Proteome of Phaeodactylum tricornutum cells after three days in iron-deficient medium (1 to 575 of 2301)

The marine pennate diatom Phaeodactylum tricornutum was grown with a low ferric EDTA supply and then moved into iron-deficient medium for three days before whole-cell extracts were analysed. Diatoms respond to iron scarcity by making iron starvation induced proteins (ISIPs), which take part in iron uptake at the cell surface, and by replacing iron-containing proteins with iron-free alternatives.

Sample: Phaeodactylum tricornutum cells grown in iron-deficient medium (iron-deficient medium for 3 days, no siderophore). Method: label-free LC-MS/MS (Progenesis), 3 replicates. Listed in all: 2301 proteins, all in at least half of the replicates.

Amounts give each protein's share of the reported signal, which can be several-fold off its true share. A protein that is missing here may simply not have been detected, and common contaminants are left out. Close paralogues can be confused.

- 219112233 – protein fucoxanthin chlorophyll a/c protein; 6.6%
- 118411023 – ribulose-1,5-bisphosphate carboxylase/oxygenase large subunit; 6.3%
- 219110471 – protein fucoxanthin chlorophyll a/c protein; 4.7%
- 55982661 – ribulose-1,5-bisphosphate carboxylase/oxygenase small subunit; 3.6%
- 219117955 – iron starvation induced protein; 2.5%
- 15778654 – intracellular beta-type carbonic anhydrase; 2.2%
- 219129444 – flavodoxin; 1.9%
- 219123828 – protein fucoxanthin chlorophyll a/c protein; 1.8%
- 219117950 – protein fucoxanthin chlorophyll a/c protein; 1.5%
- 219118044 – predicted protein; 1.4%
- 219130561 – fructose-bisphosphate aldolase; 1.1%
- 219118069 – predicted protein; 1.1%
- 219127556 – predicted protein; 1%
- 219123978 – glyceraldehyde-3-phosphate dehydrogenase precursor; 0.92%
- 219118809 – phytoene dehydrogenase; 0.9%
- 219127155 – predicted protein; 0.87%
- 219128856 – protein fucoxanthin chlorophyll a/c protein; 0.79%
- 219112237 – protein fucoxanthin chlorophyll a/c protein; 0.79%
- 219114983 – predicted protein; 0.75%
- 219129876 – predicted protein; 0.74%
- 219112331 – predicted protein; 0.74%
- 219113439 – translation elongation factor, EF-1, alpha subunit; 0.73%
- 118411012 – ATP synthase CF1 beta chain; 0.71%
- 219126085 – predicted protein; 0.69%
- 219116983 – histone H4 isoform 1b; 0.69%
- 219128858 – protein fucoxanthin chlorophyll a/c protein; 0.62%
- 219124224 – predicted protein; 0.59%
- 118411031 – ATP synthase CF1 alpha chain; 0.58%
- 219114353 – predicted protein; 0.58%
- 219123736 – predicted protein; 0.53%
- 219109939 – predicted protein; 0.52%
- 219125332 – protein fucoxanthin chlorophyll a/c protein; 0.5%
- 219126613 – predicted protein; 0.48%
- 118411086 – translation elongation factor Tu; 0.45%
- 219111199 – protein heat shock protein Hsp70; 0.41%
- 219119081 – oxygen-evolving enhancer protein 3; 0.4%
- 219126950 – protein fucoxanthin chlorophyll a/c protein; 0.36%
- 219127313 – predicted protein; 0.36%
- 219130936 – predicted protein; 0.35%
- 219124680 – 14-3-3-like protein; 0.3%
- 219127007 – predicted protein; 0.29%
- 219112013 – adenosylhomocysteinase; 0.29%
- 219113443 – predicted protein; 0.29%
- 219111535 – predicted protein; 0.28%
- 2493034 – ATP synthase gamma chain, chloroplastic; 0.28%
- 219109882 – triose phosphate/phosphate translocator; 0.28%
- 219116130 – protein fucoxanthin chlorophyll a/c protein; 0.28%
- 6979050 – cytosolic glyceraldehyde-3-phosphate dehydrogenase; 0.28%
- 219129904 – predicted protein; 0.28%
- 219120997 – predicted protein; 0.27%
- 219125251 – GLNA, glutamine synthase; 0.27%
- 219127358 – iron starvation induced protein; 0.26%
- 219119185 – histone H2A isoform 2; 0.26%
- 219119085 – oxygen-evolving enhancer protein 1 precursor; 0.26%
- 219119960 – predicted protein; 0.26%
- 219124007 – protein fucoxanthin chlorophyll a/c protein; 0.26%
- 219126122 – predicted protein; 0.25%
- 193735613 – photosystem II chlorophyll A core antenna apoprotein CP43; 0.24%
- 219109858 – predicted protein; 0.24%
- 219119979 – predicted protein; 0.24%
- 219127019 – iron starvation induced protein; 0.24%
- 219116981 – histone linker H1; 0.23%
- 219125274 – predicted protein; 0.23%
- 219127823 – protein fucoxanthin chl a/c protein; 0.23%
- 219110655 – predicted protein; 0.22%
- 118410970 – Rubisco expression protein; 0.22%
- 219115721 – transketolase; 0.22%
- 219111525 – histone H3 isoform 1c; 0.22%
- 219116831 – histone H2B isoform 1b; 0.22%
- 219129018 – predicted protein; 0.21%
- 118411029 – ATP synthase CF0 B chain subunit I; 0.21%
- 219121527 – predicted protein; 0.21%
- 219124034 – predicted protein; 0.21%
- 219114320 – predicted protein; 0.21%
- 219118664 – predicted protein; 0.2%
- 118411057 – Hsp70-type chaperone; 0.2%
- 219109757 – predicted protein; 0.19%
- 219115539 – predicted protein; 0.19%
- 219129305 – 3-oxoacyl-[acyl-carrier-protein] synthase; 0.19%
- 219127021 – cellular repressor of e1a-stimulated gene-like protein; 0.19%
- 219120146 – mucin-associated surface protein; 0.19%
- 219117241 – frustulin 3; 0.19%
- 219110157 – mitochondria-targeted chaperonin; 0.19%
- 219115365 – predicted protein; 0.18%
- 219126076 – protein fucoxanthin chlorophyll a/c protein; 0.18%
- 118411006; 0.18%
- 219126416 – fucoxanthin chlorophyll a/c protein, deviant; 0.18%
- 118411049 – photosystem II reaction center protein D1; 0.17%
- 118410982 – photosystem II reaction center protein D2; 0.17%
- 219130751 – predicted protein; 0.17%
- 219126467 – predicted protein; 0.17%
- 219115543 – ER luminal binding protein precursor; 0.17%
- 219129321 – predicted protein; 0.16%
- 219129995 – predicted protein; 0.16%
- 219111421 – predicted protein; 0.16%
- 219110207 – predicted protein; 0.16%
- 118410971 – photosystem I protein L; 0.16%
- 219110539 – phosphoserine transaminase; 0.16%
- 219113245 – fucoxanthin chlorophyll a/c protein, lhcf type; 0.16%
- 219120323 – 3-oxoacyl-[acyl-carrier protein; 0.15%
- 219114471 – predicted protein; 0.15%
- 219123285 – cytosolic class II aldolase; 0.15%
- 118410992 – photosystem II chlorophyll A core antenna apoprotein; 0.15%
- 118411032 – cell division protein FtsH-like protein; 0.15%
- 118411009 – cytochrome f; 0.15%
- 219115179 – predicted protein; 0.15%
- 219120873 – predicted protein; 0.14%
- 219116815 – histone H2A isoform 3a; 0.14%
- 219123709 – protein fucoxanthin chlorophyll a/c protein; 0.14%
- 118410999 – photosystem I ferredoxin-binding protein; 0.14%
- 219111267 – protein fucoxanthin chlorophyll a/c protein; 0.14%
- 219119808 – predicted protein; 0.14%
- 219128864 – predicted protein; 0.14%
- 219117691 – long chain acyl-coa synthetase; 0.14%
- 219122811 – predicted protein; 0.14%
- 219129382 – protein fucoxanthin chlorophyll a/c protein; 0.14%
- 219109664 – predicted protein; 0.14%
- 219110763 – predicted protein; 0.14%
- 219112471 – triosephosphate isomerase/glyceraldehyde-3-phosphate dehydrogenase precursor; 0.14%
- 118410998 – cytochrome b6; 0.14%
- 219111837 – predicted protein; 0.13%
- 118410966 – photosystem I protein F; 0.13%
- 219129355 – predicted protein; 0.13%
- 441476378 – solute carrier protein 4 family; 0.13%
- 219112775 – predicted protein; 0.13%
- 219115717 – predicted protein; 0.13%
- 118410963 – photosystem I P700 apoprotein A2; 0.13%
- 219119474 – precursor of mutase superoxide dismutase; 0.13%
- 219113413 – predicted protein; 0.13%
- 219126955 – predicted protein; 0.13%
- 219121465 – predicted protein; 0.13%
- 219123807 – predicted protein; 0.13%
- 219118961 – predicted protein; 0.13%
- 219121660 – predicted protein; 0.13%
- 219117986 – predicted protein; 0.12%
- 219130574 – fucoxanthin chlorophyll a/c protein, deviant; 0.12%
- 219113745 – phosphoribulokinase; 0.12%
- 219128444 – predicted protein; 0.12%
- 219115707 – predicted protein; 0.12%
- 219120251 – predicted protein; 0.12%
- 219129158 – protein fucoxanthin chlorophyll a/c protein; 0.12%
- 219121130 – predicted protein; 0.12%
- 219120953 – transaldolase; 0.12%
- 219125606 – acetyl-coa carboxylase; 0.12%
- 219119485 – predicted protein; 0.12%
- 219129933 – calreticulin; 0.12%
- 219120887 – predicted protein; 0.12%
- 219114717 – predicted protein; 0.11%
- 118410964 – photosystem I P700 apoprotein A1; 0.11%
- 219126748 – predicted protein; 0.11%
- 118411011 – ATP synthase CF1 epsilon chain; 0.11%
- 219109995 – predicted protein; 0.11%
- 219111091 – predicted protein; 0.11%
- 219129463 – agmatinase; 0.11%
- 219120102 – predicted protein; 0.11%
- 219120975 – predicted protein; 0.11%
- 219127317 – predicted protein; 0.1%
- 219122566 – predicted protein; 0.1%
- 219109816 – predicted protein; 0.1%
- 219109953 – predicted protein; 0.1%
- 219114991 – predicted protein; 0.1%
- 219110739 – early light induced protein; 0.1%
- 219127102 – predicted protein; 0.099%
- 219110321 – predicted protein; 0.099%
- 219122837 – predicted protein; 0.098%
- 219130555 – heat shock protein Hsp70; 0.098%
- 219109971 – predicted protein; 0.096%
- 219127531 – predicted protein; 0.096%
- 219119658 – predicted protein; 0.096%
- 219112979 – predicted protein; 0.095%
- 219130444 – UDP-Glucose-Pyrophosphorylase/Phosphoglucomutase; 0.094%
- 219113631 – predicted protein; 0.094%
- 219119939 – predicted protein; 0.093%
- 219109723 – predicted protein; 0.091%
- 219128162 – predicted protein; 0.091%
- 219115671 – predicted protein; 0.091%
- 219119271 – predicted protein; 0.09%
- 219115591 – glycolate oxidase; 0.09%
- 219126189 – predicted protein; 0.089%
- 219120458 – predicted protein; 0.089%
- 219121107 – predicted protein; 0.087%
- 219130377 – predicted protein; 0.086%
- 219127408 – hypothetical protein PHATRDRAFT_30145; 0.086%
- 219110737 – predicted protein; 0.086%
- 219112239 – protein fucoxanthin chlorophyll a/c protein; 0.086%
- 219112359 – enoyl-acp reductase; 0.086%
- 118411027 – ATP synthase CF0 C chain subunit III; 0.084%
- 219130102 – predicted protein; 0.084%
- 219130083 – predicted protein; 0.083%
- 219113998 – predicted protein; 0.083%
- 219127381 – predicted protein; 0.082%
- 219111431 – predicted protein; 0.082%
- 118411021 – elongation factor Ts; 0.081%
- 219122943 – fucoxanthin chlorophyll a/c protein, deviant; 0.081%
- 219130730 – plastidic enolase; 0.081%
- 219129854 – predicted protein; 0.081%
- 219114518 – predicted protein; 0.081%
- 219124885 – predicted protein; 0.08%
- 219113561 – predicted protein; 0.078%
- 219111933 – predicted protein; 0.077%
- 219121904 – predicted protein; 0.077%
- 219116953 – predicted protein; 0.076%
- 219113223 – UDP-glucose 6-dehydrogenase; 0.076%
- 219124057 – protein fucoxanthin chlorophyll a/c protein; 0.075%
- 219112861 – predicted protein; 0.075%
- 219123555 – predicted protein; 0.075%
- 219121708 – predicted protein; 0.074%
- 219125984 – predicted protein; 0.074%
- 118411030 – ATP synthase CF1 delta chain; 0.073%
- 219111507 – predicted protein; 0.073%
- 219124446 – predicted protein; 0.073%
- 219124316 – dehydrogenase; 0.072%
- 219116332 – predicted protein; 0.072%
- 219124101 – predicted protein; 0.07%
- 219117461 – 6-phosphogluconate dehydrogenase; 0.07%
- 219113327 – predicted protein; 0.07%
- 219127204 – predicted protein; 0.07%
- 219120773 – myo-inositol 2-dehydrogenase putative; 0.07%
- 219113165 – short-chain alcohol dehydrogenase with NAD or NADP as acceptor; 0.069%
- 219121838 – predicted protein; 0.069%
- 219127073 – predicted protein; 0.069%
- 219130749 – CPS III, carbamoyl-phosphate synthase mitochindrial precursor; 0.068%
- 219123529 – iron starvation induced protein; 0.067%
- 118410995 – magnesium-chelatase subunit I; 0.066%
- 219111531 – predicted protein; 0.066%
- 219117795 – predicted protein; 0.065%
- 219123900 – predicted protein; 0.065%
- 219121047 – predicted protein; 0.064%
- 219115007 – predicted protein; 0.064%
- 219111781 – predicted protein; 0.064%
- 219112999 – predicted protein; 0.064%
- 7288203 – phosphoglycerate kinase precursor; 0.064%
- 219123323 – protein fucoxanthin chlorophyll a/c protein; 0.064%
- 219111389 – predicted protein; 0.063%
- 219115383 – predicted protein; 0.063%
- 219127859 – predicted protein; 0.063%
- 219124701 – glycine decarboxylase p- protein; 0.062%
- 219124091 – predicted protein; 0.061%
- 219125932 – predicted protein; 0.061%
- 219127079 – fructose-1,6-bisphosphate aldolase; 0.061%
- 219111641 – predicted protein; 0.06%
- 219115447 – predicted protein; 0.06%
- 219128528 – delta l-pyrroline-5-carboxylate synthetase; 0.06%
- 219124576 – predicted protein; 0.06%
- 219125930 – predicted protein; 0.06%
- 219120979 – predicted protein; 0.059%
- 219127695 – predicted protein; 0.059%
- 219119935 – predicted protein; 0.059%
- 118411056 – 60 kDa chaperonin; 0.059%
- 219117562 – predicted protein; 0.058%
- 219117125 – predicted protein; 0.058%
- 219112639 – predicted protein; 0.058%
- 219121266 – predicted protein; 0.057%
- 118411088 – ATP-dependent clp protease ATP-binding subunit; 0.057%
- 219111577 – predicted protein; 0.057%
- 219115141 – predicted protein; 0.056%
- 219127371 – predicted protein; 0.056%
- 219123267 – predicted protein; 0.056%
- 219116466 – predicted protein; 0.055%
- 219113605 – predicted protein; 0.055%
- 219115792 – predicted protein; 0.055%
- 118411028 – ATP synthase CF0 B' chain subunit II; 0.054%
- 219121314 – predicted protein; 0.054%
- 219125370 – predicted protein; 0.054%
- 219114835 – predicted protein; 0.054%
- 219126015 – predicted protein; 0.054%
- 219109718 – predicted protein; 0.054%
- 219126786 – lipoamide dehydrogenase; 0.053%
- 219123541 – predicted protein; 0.053%
- 219113427 – predicted protein; 0.053%
- 118411061 – 50S ribosomal protein L2; 0.053%
- 219111177 – serine hydroxymethyltransferase; 0.053%
- 219126740 – protein fucoxanthin chlorophyll a/c protein; 0.053%
- 219125858 – predicted protein; 0.053%
- 219130089 – predicted protein; 0.052%
- 118411001 – 50S ribosomal protein L1; 0.052%
- 219120475 – predicted protein; 0.052%
- 219118506 – predicted protein; 0.052%
- 219115826 – predicted protein; 0.052%
- 219126742 – predicted protein; 0.052%
- 219110859 – predicted protein; 0.051%
- 219115013 – predicted protein; 0.051%
- 219126538 – predicted protein; 0.05%
- 219110915 – predicted protein; 0.05%
- 219114779 – ornithine cyclodeaminase; 0.049%
- 219120408 – predicted protein; 0.049%
- 219109904 – predicted protein; 0.049%
- 219110523 – predicted protein; 0.049%
- 118411043 – 50S ribosomal protein L21; 0.049%
- 219110927 – predicted protein; 0.048%
- 219125139 – predicted protein; 0.048%
- 219110791 – predicted protein; 0.048%
- 219117253 – predicted protein; 0.048%
- 219114173 – predicted protein; 0.047%
- 219124824 – P1B, P type ATPase; 0.047%
- 219119880 – prohibitin-like protein; 0.047%
- 118411075 – 30S ribosomal protein S5; 0.046%
- 219122918 – predicted protein; 0.046%
- 219110571 – plastidic ribulose-phosphate 3-epimerase; 0.045%
- 219111583 – nuclear-encoded-like protein of chloroplast gro; 0.045%
- 219124318 – transketolase; 0.045%
- 219124695 – predicted protein; 0.045%
- 219122476 – predicted protein; 0.045%
- 219115942 – predicted protein; 0.045%
- 219111511 – predicted protein; 0.045%
- 219114931 – predicted protein; 0.044%
- 219122857 – predicted protein; 0.044%
- 118411059 – 50S ribosomal protein L4; 0.044%
- 118411073 – 50S ribosomal protein L6; 0.044%
- 383930523 – cox2 gene product (mitochondrion); 0.044%
- 219129989 – predicted protein; 0.043%
- 118411092 – photosystem I iron-sulfur center; 0.043%
- 219112703 – triosephosphate isomerase; 0.043%
- 219113169 – annexin; 0.043%
- 219120917 – predicted protein; 0.043%
- 219127525 – phosphoenolpyruvate carboxykinase; 0.043%
- 219117017 – beta chain succinyl-coa synthetase synthetase; 0.043%
- 219115970 – predicted protein; 0.043%
- 219121191 – predicted protein; 0.043%
- 219130719 – predicted protein; 0.042%
- 219129087 – predicted protein; 0.042%
- 219109583 – predicted protein; 0.042%
- 118411085 – 30S ribosomal protein S7; 0.041%
- 219127075 – kinase pyruvate kinase 3; 0.041%
- 219122580 – predicted protein; 0.041%
- 219120381 – 3-isopropylmalate dehydrogenase; 0.041%
- 219119472 – predicted protein; 0.041%
- 219118140 – ubiquitin extension protein 3; 0.04%
- 219124916 – predicted protein; 0.04%
- 219118338 – long chain acyl-coa synthetase; 0.04%
- 219122885 – malonyl-CoA:ACP transacylase; 0.04%
- 219121565; 0.04%
- 219122014 – predicted protein; 0.04%
- 118411058 – 50S ribosomal protein L3; 0.04%
- 219114318 – predicted protein; 0.04%
- 219109507 – predicted protein; 0.04%
- 219121815 – predicted protein; 0.04%
- 219115277 – predicted protein; 0.04%
- 219121492 – predicted protein; 0.04%
- 219116132 – predicted protein; 0.039%
- 219110026 – predicted protein; 0.039%
- 219130234 – protoporphyrinogen oxidase; 0.038%
- 219130818 – predicted protein; 0.038%
- 219115247 – predicted protein; 0.038%
- 118411082 – 30S ribosomal protein S9; 0.038%
- 111609786 – cytosolic glucose-6-phosphate isomerase; 0.037%
- 219121781 – predicted protein; 0.037%
- 219114801 – predicted protein; 0.037%
- 219113127 – serine hydroxymethyltransferase; 0.037%
- 118411020 – 30S ribosomal protein S2; 0.037%
- 219116426 – predicted protein; 0.037%
- 118411065 – 30S ribosomal protein S3; 0.037%
- 118411078 – 30S ribosomal protein S13; 0.036%
- 219126483 – prohibitin-like protein; 0.036%
- 219126303 – predicted protein; 0.036%
- 219130617 – biotin carboxylase; 0.036%
- 219124051 – predicted protein; 0.036%
- 219129221 – predicted protein; 0.035%
- 219122016 – predicted protein; 0.035%
- 219123826 – predicted protein; 0.035%
- 219115982 – predicted protein; 0.035%
- 219113025 – predicted protein; 0.035%
- 219113723 – annexin; 0.035%
- 219120485 – predicted protein; 0.034%
- 219115659 – predicted protein; 0.034%
- 219119135 – precursor of dehydrogenase pyruvate dehydrogenase E1, alpha and beta subunits; 0.034%
- 219115661 – predicted protein; 0.034%
- 219122853 – diaminopimelate decarboxylase; 0.034%
- 219113107 – predicted protein; 0.034%
- 118411052 – 30S ribosomal protein S4; 0.034%
- 219115808 – protein fucoxanthin chlorophyll a/c protein; 0.034%
- 219109503 – predicted protein; 0.034%
- 219126879 – 2-hydroxyacid dehydrogenase; 0.033%
- 219130784 – acetylornithine aminotransferase; 0.033%
- 219112535 – protein fucoxanthin chlorophyll a/c protein; 0.033%
- 219126254 – predicted protein; 0.033%
- 219116945 – predicted protein; 0.033%
- 219116322 – dihydrolipoyl dehydrogenase; 0.033%
- 219115673 – 2-isopropylmalate synthase; 0.033%
- 219122845 – predicted protein; 0.033%
- 219124055 – predicted protein; 0.033%
- 219126064 – predicted protein; 0.033%
- 219121490 – UDP-sulfoquinovose synthase, plastid precursor; 0.033%
- 219119929 – predicted protein; 0.033%
- 219113611 – PDS-like 1, phytoene desaturase-like protein, phytoene dehydrogenase-like protein; 0.032%
- 219116851 – predicted protein; 0.032%
- 219125791 – predicted protein; 0.032%
- 219113545 – predicted protein; 0.032%
- 118411014 – 30S ribosomal protein S18; 0.032%
- 219122924 – predicted protein; 0.032%
- 219126732 – cell surface protein; 0.032%
- 219114965 – predicted protein; 0.032%
- 219124795 – predicted protein; 0.032%
- 219119264 – predicted protein; 0.032%
- 219110903 – oxidoreductase; 0.032%
- 219112613 – gdp-mannose 4,6-dehydratase; 0.032%
- 219118502 – predicted protein; 0.031%
- 118410969 – hypothetical protein PhtrCp007; 0.031%
- 219127281 – predicted protein; 0.031%
- 219115103 – predicted protein; 0.031%
- 219122872 – isomerase triosephosphate isomerase; 0.031%
- 219110455 – predicted protein; 0.031%
- 219111441 – predicted protein; 0.031%
- 118411002 – 50S ribosomal protein L11; 0.031%
- 118411060 – 50S ribosomal protein L23; 0.031%
- 219116246 – predicted protein; 0.031%
- 219114775 – n-terminal histone linker H1; 0.031%
- 219118115 – predicted protein; 0.031%
- 219117579 – predicted protein; 0.031%
- 219119049 – predicted protein; 0.031%
- 219117457 – predicted protein; 0.03%
- 219129704 – dihydrolipoamide acetyl transferase; 0.03%
- 219118464 – predicted protein; 0.03%
- 219113891 – predicted protein; 0.03%
- 219128507 – predicted protein; 0.03%
- 219128816 – predicted protein; 0.03%
- 219125816 – predicted protein; 0.03%
- 219110211 – protein fucoxanthin chlorophyll a/c protein; 0.03%
- 219128563 – predicted protein; 0.03%
- 219125316 – predicted protein; 0.03%
- 219114000 – fructose-bisphosphate aldolase; 0.03%
- 219126800 – kinase pyruvate kinase 2; 0.03%
- 219128059 – fructose-1,6-bisphosphatase; 0.029%
- 219115715 – uroporphyrinogen decarboxylase; 0.029%
- 219119816 – thioredoxin h; 0.029%
- 219110983 – aldehyde dehydrogenase; 0.029%
- 219130448 – predicted protein; 0.029%
- 118411033 – photosystem I reaction center subunit IV; 0.029%
- 219119439 – ornithine aminotransferase; 0.028%
- 219130544 – predicted protein; 0.028%
- 219120259 – l-ascorbate peroxidase; 0.028%
- 219122405 – predicted protein; 0.028%
- 219117875 – predicted protein; 0.028%
- 219111939 – glycine decarboxylase; 0.028%
- 219126883 – predicted protein; 0.028%
- 219119516 – thioredoxin f; 0.028%
- 219130188 – predicted protein; 0.028%
- 219112963 – predicted protein; 0.028%
- 219119466 – predicted protein; 0.027%
- 219123177 – predicted protein; 0.027%
- 219123711 – predicted protein; 0.027%
- 219129631 – predicted protein; 0.027%
- 219110911 – predicted protein; 0.027%
- 219111651 – predicted protein; 0.027%
- 219111909 – short-chain dehydrogenase/reductase acting with NAD or NADP as acceptor; 0.027%
- 55845943 – nitrate reductase; 0.027%
- 118411087 – 30S ribosomal protein S10; 0.027%
- 219125739 – predicted protein; 0.027%
- 219118063 – predicted protein; 0.027%
- 219117729 – predicted protein; 0.027%
- 219115071 – predicted protein; 0.027%
- 219114969 – predicted protein; 0.027%
- 118411068 – 30S ribosomal protein S17; 0.027%
- 219119217 – predicted protein; 0.027%
- 219112651 – predicted protein; 0.027%
- 219126925 – predicted protein; 0.027%
- 219115595 – predicted protein; 0.026%
- 219117281 – predicted protein; 0.026%
- 219113429 – predicted protein; 0.026%
- 219126021 – predicted protein; 0.026%
- 219115203 – predicted protein; 0.026%
- 219117942 – predicted protein; 0.026%
- 219129330 – predicted protein; 0.026%
- 219125318 – peroxiredoxin; 0.026%
- 219117465 – predicted protein; 0.025%
- 118411040 – photosystem II protein Y; 0.025%
- 219126454 – predicted protein; 0.025%
- 219126260 – predicted protein; 0.025%
- 219129031 – predicted protein; 0.025%
- 219120731 – predicted protein; 0.025%
- 219129503 – predicted protein; 0.024%
- 219127002 – predicted protein; 0.024%
- 219129482 – predicted protein; 0.024%
- 219128394 – predicted protein; 0.024%
- 219115131 – predicted protein; 0.024%
- 219122457 – predicted protein; 0.024%
- 219116198 – predicted protein; 0.024%
- 219127612 – predicted protein; 0.024%
- 219126264 – protein fucoxanthin chlorophyll a/c protein; 0.024%
- 219117959 – predicted protein; 0.024%
- 219117802 – predicted protein; 0.024%
- 219127269 – predicted protein; 0.024%
- 219117415 – predicted protein; 0.023%
- 219117329 – hydroxymethylbilane synthase; 0.023%
- 219115349 – det3-like protein; 0.023%
- 219119793 – homeobox protein; 0.023%
- 219130463 – predicted protein; 0.023%
- 219118411 – predicted protein; 0.023%
- 219110355 – predicted protein; 0.023%
- 219119187 – predicted protein; 0.023%
- 219124874 – predicted protein; 0.023%
- 219128302 – dihydrolipoamide succinyltransferase; 0.023%
- 219115101 – adenylosuccinate synthetase; 0.023%
- 219109965 – fucoxanthin chlorophyll a/c protein; 0.023%
- 219115657 – protein fucoxanthin chlorophyll a/c protein; 0.023%
- 219126871 – predicted protein; 0.023%
- 219119937 – predicted protein; 0.023%
- 219120583 – predicted protein; 0.023%
- 219129902 – aspartate aminotransferase; 0.023%
- 219130567 – predicted protein; 0.022%
- 219126120 – predicted protein; 0.022%
- 219124247 – predicted protein; 0.022%
- 219127433 – predicted protein; 0.022%
- 219116747 – predicted protein; 0.022%
- 219115467 – predicted protein; 0.022%
- 118411071 – 50S ribosomal protein L5; 0.022%
- 219111435 – predicted protein; 0.022%
- 219126927 – lipoprotein, type 6; 0.022%
- 383930547 – nad11-b gene product (mitochondrion); 0.022%
- 219113421 – predicted protein; 0.022%
- 219117593 – nad-dependent epimerase/dehydratase; 0.022%
- 219130503 – predicted protein; 0.022%
- 219120016 – predicted protein; 0.022%
- 219128135 – predicted protein; 0.022%
- 219121616 – predicted protein; 0.022%
- 219111233 – predicted protein; 0.022%
- 219115417 – predicted protein; 0.021%
- 219118462 – hypothetical protein PHATRDRAFT_51933; 0.021%
- 219124237 – predicted protein; 0.021%
- 219113383 – long chain acyl-CoA synthetase; 0.021%
- 219127036 – predicted protein; 0.021%
- 219114807 – predicted protein; 0.021%
- 219114339 – glycine decarboxylase t-protein; 0.021%
- 219117915 – predicted protein; 0.021%
- 219117331 – predicted protein; 0.021%
- 219110765 – predicted protein; 0.021%
- 219118215 – predicted protein; 0.021%
- 219126734 – cell surface protein; 0.021%
- 219127554 – predicted protein; 0.021%
- 118411072 – 30S ribosomal protein S8; 0.021%
- 219129098 – predicted protein; 0.021%
- 219123884 – predicted protein; 0.021%
- 219128169 – predicted protein; 0.021%
- 219120138 – predicted protein; 0.021%
- 219110213 – predicted protein; 0.02%
- 219123942 – predicted protein; 0.02%
- 219121183 – predicted protein; 0.02%
- 219109763 – predicted protein; 0.02%
- 219128540 – predicted protein; 0.02%
- 219119839 – predicted protein; 0.02%
- 219122543 – predicted protein; 0.02%
- 219118005 – predicted protein; 0.02%
- 118410997 – cytochrome b6-f complex subunit IV; 0.02%
- 219109607 – proteasome alpha 1 subunit; 0.02%
- 219110559 – predicted protein; 0.02%
- 219112591 – predicted protein; 0.02%
- 118411007 – 50S ribosomal protein L19; 0.02%
- 219115083 – proteasome beta subunit; 0.02%
- 219120050 – o-acetylhomoserine; 0.02%
- 219120855 – predicted protein; 0.02%
- 219115049 – predicted protein; 0.02%
- 219126308 – predicted protein; 0.02%
- 219128619 – predicted protein; 0.019%
- 219121825 – predicted protein; 0.019%
- 219126347 – predicted protein; 0.019%
- 219130734 – heat shock protein Hsp90; 0.019%
- 219119587 – predicted protein; 0.019%
- 219112757 – predicted protein; 0.019%
- 219114238 – predicted protein; 0.019%
- 219128267 – predicted protein; 0.019%
- 219111161 – predicted protein; 0.019%
- 219118365 – predicted protein; 0.019%
- 219110131 – predicted protein; 0.019%
- 219129623 – transport protein Sec61 alpha subunit; 0.019%
- 219122788 – predicted protein; 0.019%
- 219117608 – predicted protein; 0.019%
- 219110807 – predicted protein; 0.019%
- 219114054 – predicted protein; 0.019%
- 219110505 – predicted protein; 0.019%
- 219114124 – predicted protein; 0.019%
- 219111953 – predicted protein; 0.019%
- 219127413 – glutathione-disulfide reductase; 0.019%
- 219125040 – predicted protein; 0.019%
- 219119559 – predicted protein; 0.019%
- 219126596 – predicted protein; 0.019%

Light-harvesting fucoxanthin chlorophyll a/c proteins and both RuBisCO subunits lead the list, as expected for a photosynthetic cell. An iron starvation induced protein and flavodoxin, the iron-free stand-in for ferredoxin, rank among the most abundant proteins, which fits cells short of iron.